Mus musculus Band 3 anion transport protein (Slc4a1)

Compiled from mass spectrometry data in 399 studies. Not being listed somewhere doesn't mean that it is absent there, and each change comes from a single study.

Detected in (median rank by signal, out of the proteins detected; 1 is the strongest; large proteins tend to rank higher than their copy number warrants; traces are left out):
reticulocytes: rank 24 of 2000 (1 study)
blood myeloid cells: rank 110 of 6000 (1 study)
spleen: rank 130 of 6100 (13 studies, middle half 100 to 260)
femur: rank 150 of 6200 (1 study)
pelvis: rank 150 of 6100 (1 study)
forearm bone: rank 180 of 6400 (1 study)
preosteoclasts: rank 170 of 5600 (1 study)
bone marrow: rank 120 of 2600 (5 studies, 61 to 170)
calvaria: rank 170 of 4600 (1 study)
lineage-negative bone marrow cells: rank 220 of 4000 (1 study)
lung: rank 260 of 5000 (20 studies, middle half 160 to 800)
cerebral microvessels: rank 180 of 2300 (1 study)
aorta: rank 220 of 2800 (6 studies, 62 to 740)
synovial fluid cells: rank 260 of 3100 (1 study)
tendon: rank 300 of 3600 (1 study)
adipose tissue: rank 400 of 6500 (1 study)
neuroblastoma tumor: rank 510 of 8200 (2 studies, 330 to 700)
muscle: rank 420 of 3500 (1 study)
cardiomyocytes: rank 540 of 5500 (1 study)
epididymal white adipose tissue: rank 530 of 4800 (5 studies, 260 to 2300)
right atrium: rank 610 of 5500 (2 studies, 200 to 1000)
thoracic aorta: rank 580 of 4400 (2 studies, 270 to 900)
left atrium: rank 640 of 5300 (2 studies, 210 to 1100)
gonadal adipose tissue: rank 720 of 6400 (1 study)
left ventricle: rank 620 of 4700 (6 studies, 370 to 1100)
subcutaneous white adipose tissue: rank 710 of 6100 (3 studies, 580 to 820)
brown adipose tissue: rank 580 of 3800 (12 studies, middle half 460 to 820)
visceral adipose tissue: rank 750 of 6300 (2 studies, 540 to 950)
thymus: rank 870 of 7900 (2 studies, 720 to 1000)
sperm: rank 640 of 4200 (3 studies, 580 to 1300)
blood serum: rank 260 of 660 (2 studies, 160 to 350)
kidney: rank 750 of 4800 (28 studies, middle half 580 to 1200)
small mesenteric artery: rank 360 of 1100 (1 study)
feces (microbial community with Mus musculus): rank 300 of 750 (1 study)
sciatic nerve: rank 940 of 7000 (3 studies, 510 to 2500)
blood plasma: rank 340 of 900 (6 studies, 240 to 460)
diaphragm: rank 900 of 6100 (1 study)
right ventricle: rank 810 of 4800 (4 studies, 280 to 1400)
heart: rank 690 of 3400 (37 studies, middle half 370 to 860)
superior mesenteric artery: rank 590 of 2400 (1 study)
subcutaneous adipose tissue: rank 980 of 6200 (2 studies, 910 to 1100)
heart infarct border zone: rank 690 of 2900 (1 study)
heart left ventricle: rank 670 of 2500 (8 studies, middle half 620 to 1100)
fetal liver HSPCs: rank 770 of 3300 (1 study)
soleus muscle: rank 920 of 4500 (6 studies, 450 to 1500)
brain endothelial cells: rank 840 of 3700 (6 studies, 280 to 3700)
back skin dermis: rank 620 of 1900 (1 study)
splenic red pulp macrophages: rank 1200 of 6400 (1 study)
kidney cortex: rank 620 of 1800 (1 study)
ascites: rank 570 of 1500 (2 studies, 270 to 870)
forepaw: rank 900 of 3500 (1 study)
dorsal root ganglion: rank 1400 of 7900 (3 studies, 500 to 1700)
submandibular gland: rank 970 of 3900 (1 study)
gonadal white adipose tissue: rank 510 of 1000 (1 study)
hypothalamus: rank 1300 of 6200 (6 studies, 760 to 1800)
skeletal muscle endothelial cells: rank 470 of 810 (1 study)
gastrocnemius muscle: rank 870 of 2700 (5 studies, 840 to 1500)
ear dermis: rank 750 of 2000 (1 study)
circle of Willis: rank 1100 of 4000 (1 study)
abscess interface (Mus musculus with Staphylococcus aureus): rank 810 of 2200 (1 study)
liver: rank 1300 of 4800 (79 studies, middle half 950 to 1500)
back skin: rank 1100 of 3600 (1 study)
middle cerebral artery: rank 610 of 1100 (1 study)
quadriceps muscle: rank 1300 of 4700 (2 studies, 1000 to 1500)
olfactory bulb: rank 1100 of 3200 (2 studies, 900 to 1200)
spinal cord: rank 1100 of 3400 (4 studies, 650 to 1900)
frontal cortex: rank 1300 of 4200 (1 study)
embryo head: rank 1700 of 7400 (1 study)
pancreas: rank 1700 of 7400 (2 studies, 1600 to 1800)
kidney (Mus musculus with Mouse kidney parvovirus): rank 950 of 2100 (1 study)
mammary xenograft tumor (Homo sapiens with Mus musculus): rank 1900 of 8100 (1 study)
sublingual gland: rank 1300 of 3900 (1 study)
skeletal muscle: rank 1300 of 3400 (12 studies, middle half 880 to 1700)
trachea: rank 800 of 1300 (1 study)
muscle-tendon junction: rank 1300 of 3400 (1 study)
posterior presomitic mesoderm: rank 1900 of 7400 (1 study)
anterior presomitic mesoderm: rank 2000 of 7500 (1 study)
cardiac outflow tract: rank 1800 of 6200 (1 study)
gonadal white adipocytes: rank 2000 of 7600 (1 study)
ovary: rank 2000 of 6900 (2 studies, 1600 to 2500)
somites: rank 2200 of 7500 (1 study)
forebrain: rank 2300 of 7600 (1 study)
paw skin: rank 2200 of 6900 (2 studies, 2000 to 2400)
lacrimal gland: rank 1000 of 1500 (1 study)
cerebellum: rank 1600 of 3500 (6 studies, 780 to 3200)
peritoneal exudate cells: rank 1900 of 4700 (1 study)
tibialis anterior muscle: rank 1200 of 2000 (3 studies, 900 to 2100)
kidney tubules: rank 2200 of 6100 (2 studies, 2100 to 2300)
brain: rank 2100 of 5300 (21 studies, middle half 1500 to 2500)
prefrontal cortex: rank 2200 of 5600 (2 studies, 1700 to 2600)
peritoneal mast cells: rank 2000 of 4700 (1 study)
triceps brachii muscle: rank 1300 of 2000 (1 study)
glomerulus: rank 2000 of 4200 (5 studies, 330 to 4300)
retina: rank 2300 of 5900 (4 studies, 790 to 4300)
small intestine: rank 2500 of 6900 (1 study)
lung tumor: rank 2200 of 5000 (2 studies, 2000 to 2300)
aortic root: rank 1600 of 2400 (1 study)
thalamus: rank 3000 of 8800 (1 study)
brainstem: rank 1800 of 3300 (1 study)
prostate: rank 1800 of 3100 (2 studies, 1700 to 1900)
colon epithelial cells: rank 2400 of 5800 (4 studies, 1900 to 2700)
ileum: rank 2700 of 6100 (1 study)
intestine: rank 2400 of 4500 (1 study)
hippocampus: rank 2500 of 4700 (18 studies, middle half 2100 to 3000)
cerebral cortex: rank 2800 of 5800 (8 studies, middle half 2400 to 3300)
testis: rank 3400 of 7800 (4 studies, 2900 to 6800)
lung neutrophils: rank 2400 of 4000 (2 studies, 2100 to 2700)
colon: rank 2300 of 3700 (4 studies, 1500 to 4300)
proximal colon: rank 3000 of 5900 (1 study)
kidney glomerulus: rank 3800 of 8800 (1 study)
cortical GFP-negative cells: rank 2800 of 4700 (1 study)
skin: rank 3000 of 5100 (2 studies, 770 to 5200)
pancreatic islets: rank 3100 of 5500 (1 study)
T cells: rank 2700 of 4000 (1 study)
cortex: rank 2900 of 4200 (1 study)
distal colon: rank 3400 of 6000 (1 study)
head: rank 3400 of 5800 (1 study)
neural retina: rank 3300 of 5300 (1 study)
microglia: rank 3700 of 6500 (4 studies, 1300 to 6200)
glomeruli: rank 4600 of 9700 (1 study)
embryonic cerebral cortex: rank 3700 of 6200 (2 studies, 3300 to 4000)
stomach: rank 4000 of 7400 (2 studies, 2900 to 5200)
colon epithelium (Mus musculus with Citrobacter rodentium): rank 3800 of 6300 (1 study)
large intestine: rank 4200 of 7300 (1 study)
pancreatic epithelial cells: rank 3700 of 5400 (1 study)
CD4+ T cells: rank 4800 of 7100 (3 studies, 230 to 5000)

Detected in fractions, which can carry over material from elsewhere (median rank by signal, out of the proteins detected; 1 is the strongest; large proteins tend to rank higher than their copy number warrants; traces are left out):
spleen, integral membranes: rank 11 of 2200 (1 study)
lung, integral membranes: rank 11 of 2200 (1 study)
blood serum, extracellular vesicles (Mus musculus with Leishmania infantum): rank 7 of 280 (1 study)
heart, integral membranes: rank 20 of 1100 (1 study)
blood plasma, extracellular vesicles: rank 48 of 1100 (2 studies, 23 to 74)
kidney, extracted fraction: rank 84 of 2300 (1 study)
skeletal muscle, integral membranes: rank 67 of 1100 (1 study)
kidney, integral membranes: rank 94 of 1700 (1 study)
lung, insoluble fraction: rank 170 of 2000 (1 study)
lung, nuclear extract: rank 380 of 7400 (1 study)
intestine, integral membranes: rank 210 of 1900 (1 study)
urinary bladder, integral membranes: rank 210 of 1800 (1 study)
brain, membranes: rank 380 of 4300 (2 studies, 320 to 430)
brown adipose tissue, mitochondria: rank 200 of 1200 (5 studies, 140 to 250)
heart, mitochondria: rank 260 of 2000 (2 studies, 260 to 270)
blood serum, HDL: rank 150 of 610 (1 study)
lung, soluble fraction: rank 280 of 1900 (1 study)
heart, membranes: rank 440 of 3800 (2 studies, 430 to 460)
blood serum, depleted of abundant proteins: rank 330 of 1700 (2 studies, 180 to 490)
sciatic nerve, myelin: rank 260 of 1000 (1 study)
frontal cortex, synaptosomes: rank 470 of 2800 (1 study)
lung, extracellular vesicles: rank 530 of 2600 (1 study)
gastrocnemius muscle, soluble fraction: rank 770 of 4300 (1 study)
gonadal white adipocytes, culture medium: rank 1200 of 6900 (1 study)
liver, cytoplasm: rank 1200 of 6600 (1 study)
heart left ventricle, soluble fraction: rank 970 of 3800 (1 study)
liver, membranes: rank 1000 of 3500 (1 study)
cerebral cortex, synaptoneurosomes: rank 1700 of 8600 (1 study)
striatum, synaptosomes: rank 2300 of 7800 (1 study)

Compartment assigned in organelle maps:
actin-binding proteins (UniProt gives cell membrane and basolateral cell membrane): cortical neurons

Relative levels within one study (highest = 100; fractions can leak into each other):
left atrium 100, right atrium 98, right ventricle 35, left ventricle 14
lung 100, heart 47, kidney 34, liver 29, down to cerebellum 14
lung 100, kidney 11, spleen 6, thymus 1
tendon 100, skeletal muscle 13, muscle-tendon junction 8
microglia 100, cultured microglia 1
kidney 100, liver 66, brain 27
spleen 100, bone marrow 95, lung 75, gonadal adipose tissue 22, down to large intestine 2
sciatic nerve 100, dorsal root ganglion 67, paw skin 36, dorsal spinal cord 26
fractions of neural stem cells: nucleus 100, whole 91, cytosol 6

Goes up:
voluntary wheel running vs sedentary, female mice at ZT16 — biceps femoris muscle of young mice — 1.6x (n=3)
4 weeks vs 1 week of age — kidney of C57BL/6J mice — 1.6x (n=10)
SEKI melanoma xenograft cachexia vs tumour-free controls, females — liver of BALB/c nude mice — 1.3x (n=2)
CCl4 vs olive oil control — liver of male C57BL/6 mice — 2x (n=3)
glutamatergic neuron-specific Fbxo7 knockout vs wild type — synaptic membrane fraction from striatum of mice — 1.7x (n=3)
cold (5 °C) vs thermoneutral (30 °C), 3 weeks — subcutaneous white adipose tissue of male C57BL/6J mice — 1.6x (n=5)

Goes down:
obese vs lean mice, ultracentrifugation-isolated AdEVs — adipocyte-derived extracellular vesicles from epididymal white adipose tissue of male C57BL/6J mice, isolated by ultracentrifugation — 2.1x (n=4)
high-fat diet vs regular chow diet, 6 months — aorta of Ldlr-deficient mice — 2.1x (n=4)
medium from Atg7 knockout adipocytes vs medium from wild type adipocytes, both on high-fat diet — medium conditioned for 24 h by gonadal white adipose tissue adipocytes from high-fat-diet-fed mice — 4.5x (n=4)
Bud23 knockout (Mck-Cre) vs Cre-negative littermate control — hearts of 26-day-old Bud23 fl/fl mice — 1.5x (n=3)
heterozygous Chchd10 mutant knock-in vs wild type — heart tissue of mice — 1.5x (n=4)
wild-type Citrobacter rodentium infection vs uninfected — intestinal epithelial cells isolated from the colon of mice — 1.8x (n=2)
Apc/Smad4 intestinal cancer cachexia vs wild-type littermates, females — liver of C57BL/6N-background mice — 1.6x (n=2)
Apc/Smad4 intestinal cancer cachexia vs wild-type littermates, males — liver of C57BL/6N-background mice — 1.8x (n=2)
NPLC0393 vs no NPLC0393, both with CCl4 — liver of male C57BL/6 mice — 1.8x (n=3)
4 weeks vs 1 week of age — liver of C57BL/6J mice — 4.4x (n=10)
hepatocyte Tsc1 knockout vs wild type — livers of adult female mice after 24 h fasting — 1.9x (n=4)
hepatocyte Tsc1 knockout with RagA GTP vs wild type — livers of adult female mice after 24 h fasting — 3.8x (n=4)
bleomycin-induced fibrosis at day 28 vs healthy day 0 — lung tissue of mice — 1.9x (n=4)
24 h 2D culture of primary hepatocytes vs whole liver — primary hepatocytes isolated from liver of adult male C57BL/6NTac mice and 2D-cultured vs liver of adult male C57BL/6NTac mice — quantified only in Liver (n=8)

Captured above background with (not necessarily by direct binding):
astrocyte TurboID endfoot pull-down vs tdTomato control pull-down, both PBS-injected — streptavidin pull-downs of biotinylated proteins from isolated cortical blood vessels of adult mice with astrocyte-specific AAV expression — 2.8x (n=3)
anti-α1 IP vs anti-Gria2/3 control IP — immunoprecipitates from mouse olfactory bulb extract — 3.6x (n=4)
PSD-targeted TurboID vs no TurboID — streptavidin pull-downs from somatosensory cortex of Tlx3-Cre mice (layer 5 IT neurons) — 2.7x (n=2)

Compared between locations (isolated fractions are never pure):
brain capillary fraction vs whole brain lysate — Mus musculus — 11x higher (n=4)
dorsal spinal cord vs dorsal root ganglia — Mus musculus — 2.5x lower (n=6)
heart vs skeletal muscle — Mus musculus — 2.5x higher (n=4)
villi vs crypts, both pair-fed — Mus musculus — 1.9x higher (n=7)
kidney vs brain — Mus musculus — 3.6x higher (n=2)
kidney vs liver, ZT4 — Mus musculus nuclear extract — 1.6x higher (n=3)
abscess vs cortex, 4 days post infection — Mus musculus — 4.6x lower (n=3)
left atrium vs left ventricle — heart tissue of mice — 5.2x higher (n=3)
liver vs brain — Mus musculus — 2.4x higher (n=2)
lung vs kidney — Mus musculus — 7.5x higher (n=3)
lung vs liver — Mus musculus membranes — 11x higher (n=3)
lung vs liver, ZT7 — Mus musculus nuclear extract — 12x higher (n=3)
lung vs liver, ZT10 — Mus musculus nuclear extract — 8.2x higher (n=3)
nucleus vs cytosol — mouse neural stem cells — 16x higher (n=4)
right atrium vs right ventricle — heart tissue of mice — 2.8x higher (n=3)
tendon vs central muscle — soleus muscle of mice, dissected into parts — 7.4x higher (n=4)
tendon vs muscle-tendon junction — soleus muscle of mice, dissected into parts — 11x higher (n=4)
thymus vs spleen — Mus musculus — 63x lower (n=3)